RE41154p1 (Dmel\CG17508) in Drosophila melanogaster

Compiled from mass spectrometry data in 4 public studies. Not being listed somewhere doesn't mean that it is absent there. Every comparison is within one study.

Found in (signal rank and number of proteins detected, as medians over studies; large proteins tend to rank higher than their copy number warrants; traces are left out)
- prepupa | no. 4100 of 6900 (1 study)

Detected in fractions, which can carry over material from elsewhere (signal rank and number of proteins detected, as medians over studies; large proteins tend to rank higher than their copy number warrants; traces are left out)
- Kc167 cells, nucleus | no. 710 of 3600 (1 study)

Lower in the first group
- dissected guts of adult female Drosophila melanogaster; P. entomophila infection (16 h) vs uninfected: 1.6x (n=5)

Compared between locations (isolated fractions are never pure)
- Drosophila melanogaster; jump muscle vs flight muscle: 2.7x lower (n=2)